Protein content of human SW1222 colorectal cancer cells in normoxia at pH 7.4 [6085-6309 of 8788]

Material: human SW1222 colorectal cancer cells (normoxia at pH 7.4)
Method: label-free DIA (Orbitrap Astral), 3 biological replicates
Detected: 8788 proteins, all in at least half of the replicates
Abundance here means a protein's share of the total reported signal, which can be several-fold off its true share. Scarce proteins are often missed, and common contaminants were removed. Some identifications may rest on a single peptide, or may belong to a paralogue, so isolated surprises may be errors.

rank,gene name,accession,name,amount (ppm),found in
6085,ZCRB1,Q8TBF4,Zinc finger CCHC-type and RNA-binding motif-containing protein 1,4.5,3/3
6086,MTF2,Q9Y483,Metal-response element-binding transcription factor 2,4.5,3/3
6087,VPS28,Q9UK41,Vacuolar protein sorting-associated protein 28 homolog,4.5,3/3
6088,ATXN7L3,Q14CW9,Ataxin-7-like protein 3,4.5,3/3
6089,INO80,Q9ULG1,Chromatin-remodeling ATPase INO80,4.5,3/3
6090,ARRB2,P32121,Beta-arrestin-2,4.5,3/3
6091,IFRD1,O00458,Interferon-related developmental regulator 1,4.5,3/3
6092,MID1IP1,Q9NPA3,Mid1-interacting protein 1,4.5,3/3
6093,CRYM,Q14894,Ketimine reductase mu-crystallin,4.5,3/3
6094,MCF2L,O15068,Guanine nucleotide exchange factor DBS,4.5,3/3
6095,HELZ2,Q9BYK8,3'-5' exoribonuclease HELZ2,4.5,3/3
6096,GET1,O00258,Guided entry of tail-anchored proteins factor 1,4.5,3/3
6097,UBE2J1,Q9Y385,Ubiquitin-conjugating enzyme E2 J1,4.5,3/3
6098,TMEM45B,Q96B21,Transmembrane protein 45B,4.5,3/3
6099,BAIAP2L2,Q6UXY1,BAR/IMD domain-containing adapter protein 2-like 2,4.5,3/3
6100,MED25,Q71SY5,Mediator of RNA polymerase II transcription subunit 25,4.5,3/3
6101,SMAD2,Q15796,Mothers against decapentaplegic homolog 2,4.5,3/3
6102,N4BP2L2,Q92802,NEDD4-binding protein 2-like 2,4.5,2/3
6103,PACS2,Q86VP3,Phosphofurin acidic cluster sorting protein 2,4.4,3/3
6104,GFOD1,Q9NXC2,Glucose-fructose oxidoreductase domain-containing protein 1,4.4,3/3
6105,PPP1R18,Q6NYC8,Phostensin,4.4,3/3
6106,WDR62,O43379,WD repeat-containing protein 62,4.4,3/3
6107,RAP1GAP,P47736,Rap1 GTPase-activating protein 1,4.4,3/3
6108,GSTZ1,O43708,Maleylacetoacetate isomerase,4.4,3/3
6109,RAB11FIP4,Q86YS3,Rab11 family-interacting protein 4,4.4,3/3
6110,SLC35F6,Q8N357,Solute carrier family 35 member F6,4.4,3/3
6111,TADA1,Q96BN2,Transcriptional adapter 1,4.4,2/3
6112,SUV39H1,O43463,Histone-lysine N-methyltransferase SUV39H1,4.4,3/3
6113,PTK2B,Q14289,Protein-tyrosine kinase 2-beta,4.4,3/3
6114,BANP,Q8N9N5,Protein BANP,4.4,3/3
6115,ARSA,P15289,Arylsulfatase A,4.4,3/3
6116,ERBB3,P21860,Receptor tyrosine-protein kinase erbB-3,4.4,3/3
6117,THEM4,Q5T1C6,Acyl-coenzyme A thioesterase THEM4,4.4,3/3
6118,CARMIL2,Q6F5E8,"Capping protein, Arp2/3 and myosin-I linker protein 2",4.4,2/3
6119,TBX2,Q13207,T-box transcription factor TBX2,4.4,3/3
6120,SORBS2,O94875,Sorbin and SH3 domain-containing protein 2,4.4,3/3
6121,COBLL1,Q53SF7,Cordon-bleu protein-like 1,4.4,3/3
6122,TIPIN,Q9BVW5,TIMELESS-interacting protein,4.4,3/3
6123,TACC1,O75410,Transforming acidic coiled-coil-containing protein 1,4.4,3/3
6124,CAP2,P40123,Adenylyl cyclase-associated protein 2,4.4,3/3
6125,SLC12A9,Q9BXP2,Solute carrier family 12 member 9,4.4,3/3
6126,AJUBA,Q96IF1,LIM domain-containing protein ajuba,4.4,3/3
6127,SLC6A6,P31641,Sodium- and chloride-dependent taurine transporter,4.4,3/3
6128,INO80E,Q8NBZ0,INO80 complex subunit E,4.4,3/3
6129,GTF2H4,Q92759,General transcription factor IIH subunit 4,4.3,3/3
6130,FOXP1,Q9H334,Forkhead box protein P1,4.3,3/3
6131,UQCRH,P07919,"Cytochrome b-c1 complex subunit 6, mitochondrial",4.3,3/3
6132,GABARAP,O95166,Gamma-aminobutyric acid receptor-associated protein,4.3,3/3
6133,TEFM,Q96QE5,"Transcription elongation factor, mitochondrial",4.3,3/3
6134,PBX1,P40424,Pre-B-cell leukemia transcription factor 1,4.3,3/3
6135,CPNE2,Q96FN4,Copine-2,4.3,3/3
6136,TEP1,Q99973,Telomerase protein component 1,4.3,3/3
6137,IPMK,Q8NFU5,Inositol polyphosphate multikinase,4.3,3/3
6138,TMEM147,Q9BVK8,BOS complex subunit TMEM147,4.3,3/3
6139,MT1G,P13640,Metallothionein-1G,4.3,3/3
6140,BEND3,Q5T5X7,BEN domain-containing protein 3,4.3,3/3
6141,EPHX2,P34913,Bifunctional epoxide hydrolase 2,4.3,3/3
6142,IL27RA,Q6UWB1,Interleukin-27 receptor subunit alpha,4.3,3/3
6143,BDP1,A6H8Y1,Transcription factor TFIIIB component B'' homolog,4.3,3/3
6144,MSMO1,Q15800,Methylsterol monooxygenase 1,4.3,2/3
6145,PRR14L,Q5THK1,Protein PRR14L,4.3,3/3
6146,LATS2,Q9NRM7,Serine/threonine-protein kinase LATS2,4.3,3/3
6147,TAF1C,Q15572,TATA box-binding protein-associated factor RNA polymerase I subunit C,4.3,3/3
6148,EIF1AD,Q8N9N8,Probable RNA-binding protein EIF1AD,4.3,3/3
6149,CACTIN,Q8WUQ7,Splicing factor Cactin,4.3,3/3
6150,IRAK4,Q9NWZ3,Interleukin-1 receptor-associated kinase 4,4.3,3/3
6151,MAP4K4,O95819,Mitogen-activated protein kinase kinase kinase kinase 4,4.3,3/3
6152,PLEKHH3,Q7Z736,Pleckstrin homology domain-containing family H member 3,4.3,3/3
6153,CTNNAL1,Q9UBT7,Alpha-catulin,4.3,3/3
6154,MANEA,Q5SRI9,"Glycoprotein endo-alpha-1,2-mannosidase",4.3,3/3
6155,HEATR5A,Q86XA9,HEAT repeat-containing protein 5A,4.3,3/3
6156,CHML,P26374,Rab proteins geranylgeranyltransferase component A 2,4.3,3/3
6157,SLC31A1,O15431,High affinity copper uptake protein 1,4.3,3/3
6158,MTERF4,Q7Z6M4,"Transcription termination factor 4, mitochondrial",4.3,3/3
6159,RNF34,Q969K3,E3 ubiquitin-protein ligase RNF34,4.3,3/3
6160,CENPU,Q71F23,Centromere protein U,4.3,3/3
6161,GGCX,P38435,Vitamin K-dependent gamma-carboxylase,4.3,3/3
6162,ZNF451,Q9Y4E5,E3 SUMO-protein ligase ZNF451,4.3,3/3
6163,PAQR8,Q8TEZ7,Membrane progestin receptor beta,4.2,3/3
6164,AP5Z1,O43299,AP-5 complex subunit zeta-1,4.2,3/3
6165,TRMT2B,Q96GJ1,tRNA (uracil-5-)-methyltransferase homolog B,4.2,2/3
6166,MBIP,Q9NS73,MAP3K12-binding inhibitory protein 1,4.2,3/3
6167,PANK1,Q8TE04,Pantothenate kinase 1,4.2,3/3
6168,BRAF,P15056,Serine/threonine-protein kinase B-raf,4.2,3/3
6169,CLDN7,O95471,Claudin-7,4.2,3/3
6170,VNN1,O95497,Pantetheinase,4.2,3/3
6171,FAM169A,Q9Y6X4,Soluble lamin-associated protein of 75 kDa,4.2,3/3
6172,GNPDA2,Q8TDQ7,Glucosamine-6-phosphate deaminase 2,4.2,3/3
6173,DOCK5,Q9H7D0,Dedicator of cytokinesis protein 5,4.2,3/3
6174,ACSM3,Q53FZ2,"Acyl-coenzyme A synthetase ACSM3, mitochondrial",4.2,3/3
6175,PELI1,Q96FA3,E3 ubiquitin-protein ligase pellino homolog 1,4.2,3/3
6176,MYC,P01106,Myc proto-oncogene protein,4.2,3/3
6177,CYB5R2,Q6BCY4,NADH-cytochrome b5 reductase 2,4.2,3/3
6178,SLC52A2,Q9HAB3,"Solute carrier family 52, riboflavin transporter, member 2",4.2,3/3
6179,TAF9B,Q9HBM6,Transcription initiation factor TFIID subunit 9B,4.2,3/3
6180,CENPT,Q96BT3,Centromere protein T,4.2,3/3
6181,BBS2,Q9BXC9,BBSome complex member BBS2,4.2,3/3
6182,CES3,Q6UWW8,Carboxylesterase 3,4.2,3/3
6183,NADK,O95544,NAD kinase,4.2,3/3
6184,FMNL3,Q8IVF7,Formin-like protein 3,4.2,3/3
6185,FIZ1,Q96SL8,Flt3-interacting zinc finger protein 1,4.2,3/3
6186,ITPA,Q9BY32,Inosine triphosphate pyrophosphatase,4.2,2/3
6187,ZNHIT6,Q9NWK9,Box C/D snoRNA protein 1,4.2,3/3
6188,CDR2,Q01850,Cerebellar degeneration-related protein 2,4.2,3/3
6189,TAF5L,O75529,TAF5-like RNA polymerase II p300/CBP-associated factor-associated factor 65 kDa subunit 5L,4.2,3/3
6190,PBX3,P40426,Pre-B-cell leukemia transcription factor 3,4.2,2/3
6191,DHRS3,O75911,Short-chain dehydrogenase/reductase 3,4.2,3/3
6192,SACS,Q9NZJ4,Sacsin,4.2,3/3
6193,ORAI1,Q96D31,Calcium release-activated calcium channel protein 1,4.1,3/3
6194,TEDC1,Q86SX3,Tubulin epsilon and delta complex protein 1,4.1,3/3
6195,SFT2D3,Q587I9,Vesicle transport protein SFT2C,4.1,3/3
6196,ENOSF1,Q7L5Y1,Mitochondrial enolase superfamily member 1,4.1,3/3
6197,ELOVL5,Q9NYP7,Very long chain fatty acid elongase 5,4.1,3/3
6198,LIN37,Q96GY3,Protein lin-37 homolog,4.1,3/3
6199,ZBED1,O96006,E3 SUMO-protein ligase ZBED1,4.1,3/3
6200,RIPK4,P57078,Receptor-interacting serine/threonine-protein kinase 4,4.1,3/3
6201,SLC25A17,O43808,Peroxisomal membrane protein PMP34,4.1,3/3
6202,USP43,Q70EL4,Ubiquitin carboxyl-terminal hydrolase 43,4.1,3/3
6203,C2orf69,Q8N8R5,Mitochondrial protein C2orf69,4.1,3/3
6204,TRMT13,Q9NUP7,tRNA:m(4)X modification enzyme TRM13 homolog,4.1,3/3
6205,BDH2,Q9BUT1,Dehydrogenase/reductase SDR family member 6,4.1,3/3
6206,CIAO2B,Q9Y3D0,Cytosolic iron-sulfur assembly component 2B,4.1,3/3
6207,AP3S2,P59780,AP-3 complex subunit sigma-2,4.1,3/3
6208,CAPN15,O75808,Calpain-15,4.1,3/3
6209,AFAP1L2,Q8N4X5,Actin filament-associated protein 1-like 2,4.1,3/3
6210,STXBP4,Q6ZWJ1,Syntaxin-binding protein 4,4.1,3/3
6211,PDCD7,Q8N8D1,Programmed cell death protein 7,4.1,3/3
6212,GFOD2,Q3B7J2,Glucose-fructose oxidoreductase domain-containing protein 2,4.1,3/3
6213,ACOX3,O15254,Peroxisomal acyl-coenzyme A oxidase 3,4.1,3/3
6214,SLC67A1,Q96BI1,Solute carrier family 67 member A1,4.1,3/3
6215,KIF18B,Q86Y91,Kinesin-like protein KIF18B,4.1,3/3
6216,COQ8B,Q96D53,"Atypical kinase COQ8B, mitochondrial",4.1,3/3
6217,MACROH2A2,Q9P0M6,Core histone macro-H2A.2,4.1,3/3
6218,BLTP3A,Q6BDS2,Bridge-like lipid transfer protein family member 3A,4.1,3/3
6219,ING3,Q9NXR8,Inhibitor of growth protein 3,4.1,3/3
6220,BTBD2,Q9BX70,BTB/POZ domain-containing protein 2,4.1,3/3
6221,SETD6,Q8TBK2,N-lysine methyltransferase SETD6,4.1,3/3
6222,RFX3,P48380,Transcription factor RFX3,4.1,3/3
6223,TTPA,P49638,Alpha-tocopherol transfer protein,4.1,3/3
6224,SGF29,Q96ES7,SAGA-associated factor 29,4.1,3/3
6225,IGFBP6,P24592,Insulin-like growth factor-binding protein 6,4.1,3/3
6226,ATRAID,Q6UW56,All-trans retinoic acid-induced differentiation factor,4.1,3/3
6227,TNIK,Q9UKE5,TRAF2 and NCK-interacting protein kinase,4.1,3/3
6228,ZNF250,P15622,Zinc finger protein 250,4.1,3/3
6229,UXS1,Q8NBZ7,UDP-glucuronic acid decarboxylase 1,4,3/3
6230,ANKRD40,Q6AI12,Ankyrin repeat domain-containing protein 40,4,3/3
6231,ZNHIT3,Q15649,Zinc finger HIT domain-containing protein 3,4,3/3
6232,NAGLU,P54802,Alpha-N-acetylglucosaminidase,4,3/3
6233,KIF16B,Q96L93,Kinesin-like protein KIF16B,4,3/3
6234,TNFRSF1B,P20333,Tumor necrosis factor receptor superfamily member 1B,4,3/3
6235,MIF4GD,A9UHW6,MIF4G domain-containing protein,4,3/3
6236,MFSD10,Q14728,Major facilitator superfamily domain-containing protein 10,4,3/3
6237,BRPF1,P55201,Peregrin,4,3/3
6238,EOLA1/EOLA2,Q8TE69,Protein EOLA1,4,3/3
6239,SLC25A28,Q96A46,Mitoferrin-2,4,3/3
6240,FBXO11,Q86XK2,F-box only protein 11,4,3/3
6241,DLG5,Q8TDM6,Disks large homolog 5,4,3/3
6242,ZNF770,Q6IQ21,Zinc finger protein 770,4,3/3
6243,KIAA0319L,Q8IZA0,Dyslexia-associated protein KIAA0319-like protein,4,3/3
6244,CBLB,Q13191,E3 ubiquitin-protein ligase CBL-B,4,3/3
6245,STRIP1,Q5VSL9,Striatin-interacting protein 1,4,3/3
6246,RIOK3,O14730,Serine/threonine-protein kinase RIO3,4,3/3
6247,KRTCAP2,Q8N6L1,Dolichyl-diphosphooligosaccharide--protein glycosyltransferase subunit KCP2,4,3/3
6248,PIAS2,O75928,E3 SUMO-protein ligase PIAS2,4,3/3
6249,LIMK1,P53667,LIM domain kinase 1,4,3/3
6250,UPRT,Q96BW1,Uracil phosphoribosyltransferase homolog,4,3/3
6251,KMT2D,O14686,Histone-lysine N-methyltransferase 2D,4,3/3
6252,PTOV1,Q86YD1,Prostate tumor-overexpressed gene 1 protein,4,3/3
6253,PPP1R9A,Q9ULJ8,Neurabin-1,4,3/3
6254,IL21,Q9HBE4,Interleukin-21,4,2/3
6255,PRDM10,Q9NQV6,PR domain zinc finger protein 10,4,3/3
6256,CYB5A,P00167,Cytochrome b5,4,3/3
6257,ASB1,Q9Y576,Ankyrin repeat and SOCS box protein 1,4,3/3
6258,ARG2,P78540,"Arginase-2, mitochondrial",4,3/3
6259,PIAS4,Q8N2W9,E3 SUMO-protein ligase PIAS4,4,3/3
6260,SMURF1,Q9HCE7,E3 ubiquitin-protein ligase SMURF1,4,3/3
6261,ANK3,Q12955,Ankyrin-3,4,3/3
6262,MAP3K4,Q9Y6R4,Mitogen-activated protein kinase kinase kinase 4,4,3/3
6263,PFKFB4,Q16877,"6-phosphofructo-2-kinase/fructose-2,6-bisphosphatase 4",4,3/3
6264,SGO1,Q5FBB7,Shugoshin 1,4,3/3
6265,OTUD4,Q01804,OTU domain-containing protein 4,3.9,3/3
6266,DCTN5,Q9BTE1,Dynactin subunit 5,3.9,3/3
6267,ITGB1BP1,O14713,Integrin beta-1-binding protein 1,3.9,3/3
6268,RELB,Q01201,Transcription factor RelB,3.9,3/3
6269,RUNX1,Q01196,Runt-related transcription factor 1,3.9,3/3
6270,MOSPD2,Q8NHP6,Motile sperm domain-containing protein 2,3.9,3/3
6271,APOL2,Q9BQE5,Apolipoprotein L2,3.9,3/3
6272,HEMK2,Q9Y5N5,Methyltransferase HEMK2,3.9,3/3
6273,PPP2R2D,Q66LE6,Serine/threonine-protein phosphatase 2A 55 kDa regulatory subunit B delta isoform,3.9,3/3
6274,PHC2,Q8IXK0,Polyhomeotic-like protein 2,3.9,3/3
6275,USH1C,Q9Y6N9,Harmonin,3.9,3/3
6276,ARHGEF10,O15013,Rho guanine nucleotide exchange factor 10,3.9,3/3
6277,APLF,Q8IW19,Aprataxin and PNK-like factor,3.9,3/3
6278,SEC14L1,Q92503,SEC14-like protein 1,3.9,3/3
6279,TBC1D24,Q9ULP9,TBC1 domain family member 24,3.9,3/3
6280,PODXL,O00592,Podocalyxin,3.9,3/3
6281,C2CD2L,O14523,Phospholipid transfer protein C2CD2L,3.9,3/3
6282,XRCC4,Q13426,DNA repair protein XRCC4,3.9,3/3
6283,SMDT1,Q9H4I9,"Essential MCU regulator, mitochondrial",3.9,3/3
6284,ISG20,Q96AZ6,Interferon-stimulated gene 20 kDa protein,3.9,3/3
6285,YY1AP1,Q9H869,YY1-associated protein 1,3.9,3/3
6286,RBSN,Q9H1K0,Rabenosyn-5,3.9,3/3
6287,FNIP1,Q8TF40,Folliculin-interacting protein 1,3.9,3/3
6288,SLC9A6,Q92581,Sodium/hydrogen exchanger 6,3.8,3/3
6289,ALG12,Q9BV10,"Dol-P-Man:Man(7)GlcNAc(2)-PP-Dol alpha-1,6-mannosyltransferase",3.8,3/3
6290,TMEM168,Q9H0V1,Transmembrane protein 168,3.8,3/3
6291,ZMYND11,Q15326,Zinc finger MYND domain-containing protein 11,3.8,3/3
6292,ANAPC2,Q9UJX6,Anaphase-promoting complex subunit 2,3.8,3/3
6293,MAPK6,Q16659,Mitogen-activated protein kinase 6,3.8,3/3
6294,SCYL3,Q8IZE3,Protein-associating with the carboxyl-terminal domain of ezrin,3.8,3/3
6295,NLRX1,Q86UT6,NLR family member X1,3.8,3/3
6296,PRXL2C,Q7RTV5,Peroxiredoxin-like 2C,3.8,3/3
6297,ICE1,Q9Y2F5,Little elongation complex subunit 1,3.8,3/3
6298,MED13,Q9UHV7,Mediator of RNA polymerase II transcription subunit 13,3.8,3/3
6299,USP42,Q9H9J4,Ubiquitin carboxyl-terminal hydrolase 42,3.8,3/3
6300,BCL7B,Q9BQE9,B-cell CLL/lymphoma 7 protein family member B,3.8,3/3
6301,PLPP6,Q8IY26,Polyisoprenoid diphosphate/phosphate phosphohydrolase PLPP6,3.8,3/3
6302,MFN1,Q8IWA4,Mitofusin-1,3.8,3/3
6303,NMT2,O60551,Glycylpeptide N-tetradecanoyltransferase 2,3.8,3/3
6304,C1QTNF3,Q9BXJ4,Complement C1q tumor necrosis factor-related protein 3,3.8,3/3
6305,FBXO38,Q6PIJ6,F-box only protein 38,3.8,3/3
6306,BET1,O15155,BET1 homolog,3.8,3/3
6307,SH3RF2,Q8TEC5,E3 ubiquitin-protein ligase SH3RF2,3.8,3/3
6308,OSBPL5,Q9H0X9,Oxysterol-binding protein-related protein 5,3.8,3/3
6309,ZDHHC6,Q9H6R6,Palmitoyltransferase ZDHHC6,3.8,3/3